SPINK7 Serine protease inhibitor Kazal-type 7, Homo sapiens

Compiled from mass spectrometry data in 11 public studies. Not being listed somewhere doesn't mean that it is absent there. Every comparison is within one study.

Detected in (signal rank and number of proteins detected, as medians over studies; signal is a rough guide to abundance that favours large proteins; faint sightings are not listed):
* saliva; #420 of 900 (5 studies, 260 to 530)
* skin organoid epidermis; #1300 of 7100 (1 study)
* urine; #1100 of 2000 (3 studies, 730 to 1600)
* esophagus; #1700 of 4100 (2 studies, 910 to 2500)